== Hyaluronidase (HYAL2), Gallus gallus ==

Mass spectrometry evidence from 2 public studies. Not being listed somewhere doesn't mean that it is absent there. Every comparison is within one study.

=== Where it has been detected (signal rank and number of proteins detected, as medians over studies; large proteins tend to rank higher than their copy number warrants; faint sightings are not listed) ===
chondrogenic micromass culture	#4100 of 5900 (1 study)

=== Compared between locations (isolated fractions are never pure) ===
Gallus gallus embryo cells; migrasomes (collagen) vs cell body: 2.2x higher (n=3)
Gallus gallus embryo cells; migrasomes (trypsin) vs cell body: 2x higher (n=2)